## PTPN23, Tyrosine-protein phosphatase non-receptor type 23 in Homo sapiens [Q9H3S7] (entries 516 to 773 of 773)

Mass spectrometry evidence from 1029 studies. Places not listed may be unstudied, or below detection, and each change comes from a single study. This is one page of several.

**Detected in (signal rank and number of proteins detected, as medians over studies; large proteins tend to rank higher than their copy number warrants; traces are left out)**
• SU.86.86 cells | #3200 of 7900 (1 study)
• monocyte-derived mature dendritic cells (Homo sapiens with Human alphaherpesvirus 2) | #2200 of 3900 (1 study)
• RCC4 cells | #2900 of 6300 (1 study)
• AML blasts | #2800 of 5800 (2 studies, 2700 to 2800)
• IMR-90 cells | #3100 of 7500 (1 study)
• hESC-derived organoids | #3100 of 7200 (1 study)
• coronary artery endothelial cells | #2500 of 4700 (3 studies, 1800 to 3200)
• MOLM-13 cells | #3200 of 7600 (2 studies, 2900 to 3500)
• high-grade glioma | #2500 of 4600 (1 study)
• brainstem | #2300 of 4000 (1 study)
• femoral artery | #2200 of 3600 (1 study)
• LP-1 cells | #3300 of 8100 (1 study)
• diffuse intrinsic pontine glioma cells | #2300 of 3800 (1 study)
• intestinal epithelial cell monolayers | #2700 of 5500 (1 study)
• trophectoderm-like cells | #3400 of 8600 (1 study)
• patient-derived glioblastoma cells | #2400 of 4100 (1 study)
• BE(2)-C cells | #2700 of 5400 (2 studies, 800 to 4700)
• A549-ACE2 cells (Homo sapiens with Severe acute respiratory syndrome coronavirus 2) | #2800 of 5700 (3 studies, 1400 to 3300)
• OMM2.5 cells | #2200 of 3400 (1 study)
• leukemic stem/progenitor cells | #3300 of 7800 (1 study)
• C-28/I2 cells | #2300 of 3800 (1 study)
• PeTa cells | #2300 of 3700 (1 study)
• KMS-34 cells | #2600 of 4700 (1 study)
• teratoma | #2200 of 3400 (1 study)
• thoracic aorta | #3100 of 6800 (1 study)
• skull bone marrow | #2500 of 4300 (1 study)
• OE33 cells | #2800 of 5500 (1 study)
• ACHN cells | #2200 of 3400 (1 study)
• CD3+ T cells | #2100 of 3100 (1 study)
• LPS141 cells | #3100 of 6600 (1 study)
• acute myeloid leukemia cells | #2500 of 4300 (1 study)
• SKM-1 cells | #2900 of 6000 (1 study)
• MIA PaCa-2 cells | #3000 of 6100 (8 studies, middle half 2500 to 3100)
• choroid plexus organoids | #3000 of 6300 (1 study)
• HEK293 cells | #3200 of 7100 (30 studies, middle half 2000 to 3900)
• bladder cancer cell lines | #2700 of 4900 (1 study)
• Burkitt lymphoma tumor | #2700 of 4900 (1 study)
• A549-ACE2 cells | #2900 of 5700 (3 studies, 1400 to 3200)
• OPM-2 cells | #3500 of 8100 (1 study)
• epidermis of skin equivalent | #2300 of 3700 (1 study)
• carotid atherosclerotic plaque | #2600 of 4400 (1 study)
• EBC-1 cells | #3200 of 7100 (1 study)
• stratum corneum | #2300 of 3500 (1 study)
• mobilized peripheral blood CD34+ cells | #3500 of 8300 (1 study)
• QH cells | #2300 of 3500 (1 study)
• naive T cells | #2900 of 5400 (1 study)
• AMO-1 cells | #2800 of 5300 (1 study)
• liver metastasis | #3300 of 7000 (1 study)
• UT-7 cells | #3000 of 5900 (1 study)
• Caki-2 cells | #2200 of 3300 (1 study)
• interventricular septum | #2900 of 5400 (1 study)
• 2-cell embryo | #3100 of 6100 (1 study)
• jejunal enteroids | #3300 of 6700 (1 study)
• RPMI-8226 cells | #3100 of 6200 (2 studies, 2800 to 3500)
• Huh7 xenograft tumor (Homo sapiens with Mus musculus) | #2600 of 4400 (1 study)
• left ventricle | #3100 of 6200 (3 studies, 2100 to 3900)
• AML cells | #3000 of 5800 (4 studies, 1500 to 4100)
• THP-1 cells (Homo sapiens with Semliki Forest virus) | #2800 of 4900 (1 study)
• AC16 cells | #3200 of 6500 (2 studies, 3000 to 3400)
• telencephalic organoids | #3100 of 5900 (1 study)
• HLE-B3 cells | #2700 of 4600 (1 study)
• SK-N-SH cells | #2300 of 3300 (1 study)
• temporal artery | #2600 of 4200 (1 study)
• T-REx-293 cells | #3400 of 7100 (2 studies, 2400 to 4400)
• Flp-In 293 cells | #3600 of 7700 (1 study)
• RH36 cells | #2600 of 4300 (1 study)
• NLF cells | #2400 of 3600 (1 study)
• skeletal muscle | #2700 of 4400 (2 studies, 2600 to 2800)
• bone marrow stromal stem cells | #2500 of 3700 (1 study)
• peripheral blood leukemia cells | #3100 of 5600 (3 studies, 2900 to 3800)
• stem cell-derived islets | #2800 of 4700 (1 study)
• HepG2 cells | #3200 of 6200 (17 studies, middle half 2200 to 3500)
• head and neck squamous cell carcinoma tumor | #3900 of 9200 (1 study)
• jejunal enterocytes | #3200 of 6200 (1 study)
• bone marrow mesenchymal progenitor cells | #2400 of 3500 (1 study)
• A549-ACE2 cells (Homo sapiens with Severe acute respiratory syndrome-related coronavirus) | #3100 of 5700 (1 study)
• iPSC-derived midbrain dopaminergic neurons | #3400 of 6800 (2 studies, 2800 to 4000)
• occipital artery | #2700 of 4200 (1 study)
• WaGa cells (Homo sapiens with Merkel cell polyomavirus) | #2700 of 4200 (1 study)
• bronchoalveolar lavage fluid | #2800 of 4600 (1 study)
• Capan-2 cells | #2900 of 4900 (1 study)
• 451Lu cells | #2600 of 4000 (1 study)
• skin organoid epidermis | #3500 of 7100 (1 study)
• skull | #2700 of 4200 (2 studies, 2000 to 3400)
• myocardium | #3300 of 6000 (1 study)
• MEG-01 cells | #3700 of 7300 (2 studies, 3600 to 3700)
• AC16 cells (Homo sapiens with Severe acute respiratory syndrome coronavirus 2) | #2800 of 4400 (1 study)
• hepatocytes | #3100 of 5200 (1 study)
• HK-2 cells (Homo sapiens with Severe acute respiratory syndrome coronavirus 2) | #2800 of 4300 (1 study)
• KYSE-270 cells | #3900 of 8300 (1 study)
• germinal vesicle oocytes | #3400 of 6000 (1 study)
• MelJuSo cells | #3600 of 6700 (1 study)
• SEM cells | #4000 of 8100 (1 study)
• T cells | #3100 of 4800 (4 studies, 2400 to 3300)
• jejunal mucosa | #3600 of 6400 (1 study)
• iPSC-derived endothelial cells | #3700 of 6700 (1 study)
• HEK293A cells | #3000 of 4400 (1 study)
• pluripotent stem cells | #3400 of 5600 (1 study)
• intestinal organoid monolayers (Homo sapiens with microbial community) | #3600 of 6300 (1 study)
• primary hepatocytes | #3300 of 5400 (2 studies, 3000 to 3600)
• SK-N-BE(2) cells | #3700 of 6600 (2 studies, 3600 to 3800)
• pelvis | #3400 of 5400 (1 study)
• vertebra | #3500 of 5700 (1 study)
• myotubes | #3200 of 4800 (1 study)
• colon cancer cells | #3600 of 6100 (1 study)
• HPAF-II cells | #3200 of 4900 (1 study)
• SK-N-BE(2) cells (Homo sapiens with Human alphaherpesvirus 3) | #3600 of 5600 (1 study)
• PEO1 cells | #3800 of 6300 (1 study)
• peripheral blood AML blasts | #3700 of 5500 (1 study)
• EGI-1 cells | #3900 of 5800 (1 study)
• CD4+ T cells | #4600 of 7700 (2 studies, 4300 to 4800)
• OV231 cells | #4700 of 7200 (1 study)
• HMC3 cells | #5100 of 8100 (2 studies, 4600 to 5500)
• HMy2.C1R cells | #5000 of 7700 (1 study)

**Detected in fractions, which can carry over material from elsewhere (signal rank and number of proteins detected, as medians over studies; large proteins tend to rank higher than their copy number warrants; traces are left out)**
• K562 cells, lysosomal insoluble fraction | #100 of 3600 (1 study)
• Caco-2 cells, extracellular vesicles | #200 of 1700 (1 study)
• HIPEC cells, extracellular vesicles | #280 of 2200 (1 study)
• angular gyrus, sarkosyl-insoluble fraction | #600 of 7500 (1 study)
• fibroblasts, cytosol (Homo sapiens with Murine respirovirus) | #580 of 5900 (1 study)
• fibroblasts, cytosol | #600 of 6100 (1 study)
• HIPEC cells, extracellular vesicles (Homo sapiens with Human betaherpesvirus 5) | #390 of 2300 (1 study)
• cerebral cortex, synaptoneurosomes | #680 of 5400 (1 study)
• K562 cells, lysosomes | #580 of 3700 (1 study)
• Huh7 cells, cytoplasm | #730 of 5700 (1 study)
• ARPE-19 cells, extracellular vesicles | #410 of 1700 (1 study)
• MIHA cells, extracellular vesicles | #430 of 1800 (1 study)
• MDA-MB-231 cells, sheddome supernatant | #470 of 2100 (1 study)
• spinal cord, synaptoneurosomes | #790 of 5500 (1 study)
• metastatic melanoma tissue, extracellular vesicles | #830 of 6000 (1 study)
• fibroblasts, organelles (Homo sapiens with Murine respirovirus) | #930 of 6700 (1 study)
• fibroblasts, organelles | #990 of 6700 (1 study)
• HEK293T cells, extracellular vesicles | #720 of 3400 (2 studies, 220 to 1200)
• MRC-5 cells, membranes | #720 of 2800 (1 study)
• K562 cells, NP-40-soluble fraction | #1100 of 5400 (1 study)
• LAPC-4 cells, extracellular vesicles | #1100 of 5600 (1 study)
• retinal pigment epithelium, mitochondria-enriched fraction | #1100 of 4100 (1 study)
• engineered vascular tissue, ECM-enriched extract (guanidine) | #1600 of 7800 (1 study)
• engineered vascular tissue, soluble extract | #1700 of 8100 (1 study)
• A549 cells, late endosomes (Homo sapiens with Influenza A virus) | #1600 of 7200 (1 study)
• Jurkat cells, extracellular vesicles | #1300 of 4600 (1 study)
• A549 cells, early endosomes (Homo sapiens with Influenza A virus) | #1700 of 7400 (1 study)

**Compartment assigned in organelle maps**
• cytosol | U2OS cells, HFFF2 cells, HEK293 cells, SGBS adipocytes, SGBS preadipocytes, iPSC-CMs
• cytosol, including cytoskeleton | MCF7 cells, NCI-H322 cells

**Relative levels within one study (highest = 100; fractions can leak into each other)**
• liver sinusoidal endothelial cells 100, hepatic stellate cells 73, Kupffer cells 51, hepatocytes 13
• foreskin fibroblasts 100, induced pluripotent stem cells 54, embryoid bodies 47
• induced pluripotent stem cells 100, HT-29 cells 87, RKO cells 57
• HEL92.1.7 cells 100, THP-1 cells 96, Mono-Mac-6 cells 85, ML-2 cells 83, down to HL-60 cells 43
• SK-MEL-3 cells 100, G-361 cells 76, RPMI-7951 cells 74, A375 cells 69, down to SK-MEL-1 cells 30
• TT cells 100, COR-L24 cells 98, SU.86.86 cells 56, KYSE-270 cells 36
• SK-MEL-2 cells 100, SK-MEL-147 cells 78, BLM cells 73, K562 cells 67, down to A431 cells 39
• AsPC-1 cells 100, SW1990 cells 88, HPAC cells 88, MIA PaCa-2 cells 53, down to Panc 10.05 cells 36
• Huh-6 cells 100, SNU-182 cells 89, Huh7 cells 86, SNU-387 cells 82, down to PH5CH-LTm cells 49
• fractions of neural stem cells: cytosol 100, whole 83, nucleus 37
• fractions of HEK293T cells: SEC61b-positive ER membrane vesicles 100, whole 49, microsomes 35
• fractions of MDA-MB-231 cells: small extracellular vesicles 100, blebbisomes 65, motile vesicles 43, large extracellular vesicles 36

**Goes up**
• 22Rv1 prostate cancer cells vs benign RWPE-1 cells, both in MEM, in human 22Rv1 prostate cancer cells vs human RWPE-1 benign prostate epithelial cells: 2.1x (n=3)
• TGF-β1 (2 ng/ml, days 7-13) vs untreated, both at day 13, in primary human alveolar type 2 epithelial cells cultured in decellularized human lung slices (newly synthesized proteins): 11x (n=4)
• 7 days storage vs immediate processing, citrate tube, in large extracellular vesicles isolated from blood plasma of healthy adults: quantified only in Citrate 7 d (n=3)
• SARS-CoV-2 infection (24 h) vs mock, in human Calu-3 cells: 1.3x (n=3)
• day 43 vs day 0 of differentiation, in human cerebral organoids derived from stem cells: 1.3x (n=4)
• day 70 vs day 0 of differentiation, in human cerebral organoids derived from stem cells: 1.5x (n=4)
• day 120 vs day 0 of differentiation, in human cerebral organoids derived from stem cells: 1.7x (n=4)
• doxycycline-induced EWSR1-FLI1 knockdown vs untreated, in human CHLA-10 Ewing sarcoma cells with doxycycline-inducible EWSR1-FLI1 shRNA: 1.5x (n=3)
• 60 days of differentiation vs undifferentiated stem cells, in human neocortex-derived neuroepithelial stem cell cultures: 1.7x (n=3)
• 90 days of differentiation vs undifferentiated stem cells, in human neocortex-derived neuroepithelial stem cell cultures: 2.2x (n=3)
• 120 days of differentiation vs undifferentiated stem cells, in human neocortex-derived neuroepithelial stem cell cultures: 1.5x (n=2)
• Ngn2-induced neurons (18 days) vs hiPSCs, in human hiPSC-derived Ngn2-induced neurons vs human hiPSCs: 1.6x (n=2)
• day 10 of neuronal differentiation vs undifferentiated iPSCs, in human KOLF2.1J iPSCs differentiated into neurons in culture: 1.7x (n=5)
• day 14 of neuronal differentiation vs undifferentiated iPSCs, in human KOLF2.1J iPSCs differentiated into neurons in culture: 1.6x (n=5)
• day 21 of neuronal differentiation vs undifferentiated iPSCs, in human KOLF2.1J iPSCs differentiated into neurons in culture: 1.6x (n=5)
• day 28 of neuronal differentiation vs undifferentiated iPSCs, in human KOLF2.1J iPSCs differentiated into neurons in culture: 1.6x (n=5)
• MYLIP knockdown vs non-targeting control, in lysosomes isolated by Lyso-IP from human K562 CRISPRi cells (total lysosomal extract): 1.5x (n=3)
• ATP6V1E1 knockdown vs non-targeting control, in lysosomes isolated by Lyso-IP from human K562 CRISPRi cells (total lysosomal extract): 1.9x (n=3)
• chromophobe renal cell carcinoma tumour vs adjacent healthy kidney tissue, in adjacent non-tumour kidney tissue from patients with chromophobe renal cell carcinoma: 2.7x (n=10)
• differentiation day 4 (96 h) vs proliferating myoblasts (day -1), in immortalized human KM155C25 skeletal muscle satellite cells: 1.3x (n=3)
• hepatocellular carcinoma tumor vs adjacent non-tumor tissue, in liver tissue from patients with hepatocellular carcinoma: 1.9x (n=124)
• lymphocyte-rich hepatocellular carcinoma vs adjacent normal tissue, in formalin-fixed paraffin-embedded liver tissue from patients with hepatocellular carcinoma: 2.7x (n=13)
• day 15 of differentiation vs day 0, wild type, in human LUHMES cells differentiated towards neurons in culture: 2.1x (n=3)
• M1 macrophages vs monocytes, in monocyte-derived myeloid cells from healthy human blood donors vs monocytes from healthy human blood donors: 2.3x (n=3)
• M2 macrophages vs monocytes, in monocyte-derived myeloid cells from healthy human blood donors vs monocytes from healthy human blood donors: 2.3x (n=3)
• CPYPP (10 µM, 24 h) vs untreated, in human MDA-MB-435 cells: 1.9x (n=2)
• PC3 prostate cancer cells vs benign RWPE-1 cells, both in MEM, in human PC3 prostate cancer cells vs human RWPE-1 benign prostate epithelial cells: 2.5x (n=3)
• day 8 vs day 0 of neuronal induction, 2D culture, in human ReNcell neural stem cells differentiated into neurons: 1.4x (n=2)
• H2O2 (5 min) vs untreated, in chromatin fraction of human U2OS cells: 2.4x (n=4)

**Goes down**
• EBV infection (2 days) vs uninfected, in primary B cells isolated from human peripheral blood and cultured: 1.3x (n=3)
• EBV infection (4 days) vs uninfected, in primary B cells isolated from human peripheral blood and cultured: 1.6x (n=3)
• EBV infection (7 days) vs uninfected, in primary B cells isolated from human peripheral blood and cultured: 1.8x (n=3)
• EBV infection (14 days) vs uninfected, in primary B cells isolated from human peripheral blood and cultured: 1.8x (n=3)
• doxycycline-induced EWSR1-FLI1 knockdown vs untreated, in human EW-1 Ewing sarcoma cells with doxycycline-inducible EWSR1-FLI1 shRNA: 2.1x (n=3)
• cerebral amyloid angiopathy vs non-demented controls (Braak 0-3), in frontal cortex tissue homogenates from human donors: 1.6x (n=5)
• CSC-enriched spheroids in serum-free 3D culture vs adherent parental cells in serum-containing medium, in human HCT116 colorectal cancer cells: 1.8x (n=3)
• TSPAN2 overexpression vs CD63 overexpression, in extracellular vesicles from human HEK-293T cells: 1.5x (n=3)
• day 4 of differentiation vs day 0 iPSCs, in human Ff-I01 iPSCs differentiated into hepatocyte-like cells in 2D culture: 1.6x (n=2)
• day 7 of differentiation vs day 0 iPSCs, in human Ff-I01 iPSCs differentiated into hepatocyte-like cells in 2D culture: 1.8x (n=3)
• day 9 of differentiation vs day 0 iPSCs, in human Ff-I01 iPSCs differentiated into hepatocyte-like cells in 2D culture: 1.5x (n=3)
• day 11 of differentiation vs day 0 iPSCs, in human Ff-I01 iPSCs differentiated into hepatocyte-like cells in 2D culture: 1.4x (n=3); this study has 2 more such comparisons
• chronic BRAF-inhibitor resistant vs parental, both DMSO-treated, in human K029A melanoma cells: 1.4x (n=3)
• STARD7 shRNA knockdown vs control shRNA, in human MCF7 breast cancer cells: 1.6x (n=3)
• 5 uM brequinar (7 days) vs DMSO, in human PaTu-8902 pancreatic cancer cells: 1.4x (n=3)
• miR-143 mimic vs scrambled control miRNA, in primary human retinal endothelial cells: 1.8x (n=4)
• 500 nM decitabine vs untreated, in human SKOV3-IP1 ovarian cancer cells: 1.6x (n=3)

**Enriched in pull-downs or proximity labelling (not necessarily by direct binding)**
• 3xFLAG-AMBRA1 pull-down vs 3xFLAG alone, in anti-FLAG pull-downs from human BT-12 atypical teratoid rhabdoid tumor cells: 3.6x (n=5)
• TCL1A antibody pull-down vs IgG isotype control, in immunoprecipitates from human chronic lymphocytic leukemia cells vs immunoprecipitates from human B-cell lysates: 3.1x (n=3)
• biotin labeling vs no biotin, both after bafilomycin A1 pretreatment, in streptavidin pull-downs from human cells expressing miniTurbo-OPTN-GFP: 4.6x (n=4)
• GFP-METTL9 pull-down vs GFP alone, in GFP-Trap pull-downs from human HEK-293 T-REx Flp-In cells: quantified only in GFP-METTL9 (n=3)
• DOR-APEX2 pull-down vs cytoplasmic GFP-APEX2 pull-down, both with non-targeting siRNA, in streptavidin pull-downs of APEX2-biotinylated proteins from human HEK293 Flp-In cells: 2.3x (n=3)
• HA-miniTurboID-DPP9 S730A pull-down vs cells without bait, both with thapsigargin, in streptavidin pull-downs of biotinylated proteins from human HEK293 DPP9 knockout Flp-In T-REx cells: quantified only in mTB-DPP9 S730A bait (n=2)
• GlcNAz labeling vs no GlcNAz, in GlcNAz click-chemistry pull-downs from human HEK293T cells: 4.3x (n=3)
• APEX2-SEC23B vs APEX2 alone, in parental cells, in human 293T cells expressing APEX2 alone or APEX2-tagged ER exit site components: quantified only in PAR SEC23B (n=4)
• APEX2-SEC12 vs APEX2 alone, in TECPR2 mutant cells, in human 293T cells expressing APEX2 alone or APEX2-tagged ER exit site components: quantified only in MUT SEC12 (n=4)
• APEX2-SEC13 vs APEX2 alone, in TECPR2 mutant cells, in human 293T cells expressing APEX2 alone or APEX2-tagged ER exit site components: quantified only in MUT SEC13 (n=4)
• APEX2-SEC16A vs APEX2 alone, in TECPR2 mutant cells, in human 293T cells expressing APEX2 alone or APEX2-tagged ER exit site components: quantified only in MUT SEC16A (n=4); this study has 4 more such comparisons
• BioID-Myc-EYA4 pull-down vs BioID-Myc alone, in streptavidin pull-downs of biotinylated proteins from human HEK293T cells expressing BioID-Myc constructs: 2.9x (n=4)
• TRMT112-BirA* pull-down vs BirA* alone, in BioID streptavidin pull-downs from human HEK293T cells: 3.5x (n=5)
• endosome APEX2 (2xFYVE) vs cytosolic APEX2 (NES), in streptavidin pull-downs of APEX2-biotinylated proteins from human HEK293T cells: 3.6x (n=3)
• late endosome/lysosome APEX2 (LAMTOR1) vs cytosolic APEX2 (NES), in streptavidin pull-downs of APEX2-biotinylated proteins from human HEK293T cells: 3x (n=3)
• wild-type ZFP36L1-APEX2 pull-down vs GFP-APEX2 control, in streptavidin pull-downs of APEX2-labelled proteins from human HEK293T cells expressing APEX2 fusion constructs: 2.3x (n=3)
• FRMD3-V5 anti-V5 pull-down vs empty vector anti-V5 pull-down, in anti-V5 immunoprecipitates from human HK-2 cells overexpressing FRMD3-V5 vs anti-V5 immunoprecipitates from human HK-2 cells transduced with empty vector: quantified only in FRMD3-V5 IP (n=3)
• Kv1.3-TurboID fusion pull-down vs non-TurboID control pull-down, in streptavidin pull-downs of biotinylated proteins from human Jurkat T cells: quantified only in Kv1.3-TurboID (n=3)
• BirA-YAP pull-down vs BirA empty, in streptavidin BioID pull-downs from human LX-2 hepatic stellate cells: quantified only in BirA-YAP (n=3)
• BirA-TAZ pull-down vs BirA empty, in streptavidin BioID pull-downs from human LX-2 hepatic stellate cells: quantified only in BirA-TAZ (n=3)
• Flag-UBL3 pull-down vs Flag-UBL3 C113/114A mutant pull-down, in anti-FLAG pull-downs from human MDA-MB-231 cells: quantified only in Flag-UBL3 (n=3)
• IFNAR1-TurboID vs Lyn11-GFP-TurboID, both with IFN-α2 for 20 min, in streptavidin pull-downs of biotinylated proteins from human MRC-5/hTERT lung fibroblasts expressing TurboID fusions: quantified only in IFNAR1 20 min (n=3)
• IFNAR2-TurboID vs Lyn11-GFP-TurboID, both with IFN-α2 for 20 min, in streptavidin pull-downs of biotinylated proteins from human MRC-5/hTERT lung fibroblasts expressing TurboID fusions: quantified only in IFNAR2 20 min (n=3)
• IFNAR2-TurboID vs Lyn11-GFP-TurboID, both with IFN-α2 for 60 min, in streptavidin pull-downs of biotinylated proteins from human MRC-5/hTERT lung fibroblasts expressing TurboID fusions: 16x (n=3)
• BirA-KINDLIN3 vs wild type, both without added biotin, in streptavidin pull-downs from human NB4 promyelocytic leukemia cells differentiated with ATRA for 7 days: 2.2x (n=3)

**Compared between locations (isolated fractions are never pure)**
• nucleus vs cytosol, resting cells, in Homo sapiens CD4+ T cells: 4.1x lower (n=3)
• membrane/organelle fraction vs cytosol, resting cells, in Homo sapiens CD4+ T cells: 3.1x lower (n=3)
• isolated cerebral vessels vs bulk cortical tissue, in cortical brain tissue of healthy adult humans: 2.9x lower (n=4)
• fibroblasts vs iPSCs, in Homo sapiens: 1.8x higher (n=3)
• foreskin fibroblasts vs H9 embryonic stem cells, in Homo sapiens: 1.4x higher (n=3)
• foreskin fibroblasts vs HS980 embryonic stem cells, in Homo sapiens: 1.5x higher (n=3)
• nuclear vs cytoplasmic fraction, mock-infected, in Homo sapiens foreskin fibroblasts: 5.6x lower (n=3)
• microsomes vs cell lysate, in human HEK293T cells expressing cleavable epitope-tagged REEP5: 1.4x lower (n=3)
• microsomes vs cell lysate, in human HEK293T cells expressing cleavable epitope-tagged SEC61b: 1.4x lower (n=3)
• hepatic stellate cells vs hepatocytes, in Homo sapiens: 6.1x higher (n=3)
• neurites vs somata, wild-type ZNF804A, in Homo sapiens iPSC-derived cortical neurons: 1.6x higher (n=5)
• liver sinusoidal endothelial cells vs hepatocytes, in Homo sapiens: 8.1x higher (n=3)
• MoVes vs small EVs, in extracellular vesicles from human MDA-MB-231 breast cancer cells: 2.2x lower (n=3)
• nucleus vs whole cell input, in human neural stem cells: 2.1x lower (n=4)
• nucleus vs cytosol, in human neural stem cells: 2.7x lower (n=4)
• RKO cells vs iPSCs, in Homo sapiens: 1.8x lower (n=3)
• type II vs type I fibers, before training, in Homo sapiens skeletal muscle: 2x lower (n=12)
• type II vs type I fibers, before training, in Homo sapiens skeletal muscle: 2.5x lower (n=12)

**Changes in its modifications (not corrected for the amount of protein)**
• K288 ubiquitination (GlyGly-Lys) (Q9H3S7): SARS-CoV-2 infection (24 h) vs mock, in human A549-ACE2 cells: 2.4x lower (n=4)
• K32 ubiquitylation (GlyGly on lysine) (Q9H3S7): atrial fibrillation vs sinus rhythm, in left atrial appendage tissue of patients undergoing cardiac valve surgery: 1.6x higher (n=3)
• S1122 phosphorylation (Q9H3S7): 10% serum (10 min) vs untreated, in human BT-474 cells: 2100x lower (n=4)
• S1123 phosphorylation (Q9H3S7): hypoxia and glucose deprivation vs normoxia and glucose-replete, in human 5637 bladder cancer cells: quantified only in 5637 normoxia (n=3)
• S1123 phosphorylation (Q9H3S7): CT45 siRNA vs control siRNA, carboplatin, in human 59M ovarian cancer cells: 3.9x higher (n=4)
• S1123 phosphorylation (Q9H3S7): monkeypox virus infection (24 h) vs mock, in human foreskin fibroblast HFF-1 cells: 1.6x higher (n=5)
• S1123 phosphorylation (Q9H3S7): differentiated adipocytes (solvent) vs preadipocytes, in differentiated human SGBS adipocytes at day 12 vs human SGBS preadipocytes: 1.7x higher (n=4)
• S1126 phosphorylation (Q9H3S7): differentiated adipocytes (solvent) vs preadipocytes, in differentiated human SGBS adipocytes at day 12 vs human SGBS preadipocytes: 1.6x higher (n=4)
• S1133 phosphorylation (Q9H3S7): Salmonella infection (30 min) vs uninfected, in human HCT116 cells: 1.7x higher (n=3)
• S1133 phosphorylation (Q9H3S7): Salmonella infection for 2 h vs 30 min, in human HCT116 cells: 1.7x lower (n=3)
• S1484 phosphorylation (Q9H3S7): 10% serum (10 min) vs untreated, in human cardiac myocytes (HCM) in culture: 1.6x lower (n=4)
• S1589 phosphorylation (Q9H3S7): CRP-XL (10 µg/ml, 5 min) vs resting, in washed blood platelets from healthy adult volunteers: 4x higher (n=5)
• S484 phosphorylation (Q9H3S7): okadaic acid vs untreated, in human retinal pigment epithelial cells: 5.1x higher (n=3)
• T293 phosphorylation (Q9H3S7): 10% serum (10 min) vs untreated, in human HepG2 cells: 11x higher (n=4)